Gallus gallus NT5DC2 (Uncharacterized protein)

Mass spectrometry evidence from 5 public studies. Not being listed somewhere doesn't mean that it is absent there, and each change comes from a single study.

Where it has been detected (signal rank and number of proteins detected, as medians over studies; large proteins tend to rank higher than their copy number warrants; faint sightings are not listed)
midbrain [#970 of 5800 (1 study)]
chondrogenic micromass culture [#1300 of 5900 (1 study)]
brain [#2800 of 6300 (1 study)]
liver [#3500 of 5300 (1 study)]

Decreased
day 15 vs day 1 of chondrogenic culture, in chondrogenic micromass cultures from chicken embryonic limb bud chondroprogenitor cells: 2.4x (n=3)

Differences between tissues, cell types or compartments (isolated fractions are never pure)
migrasomes (trypsin) vs cell body, in Gallus gallus embryo cells: 2.3x higher (n=2)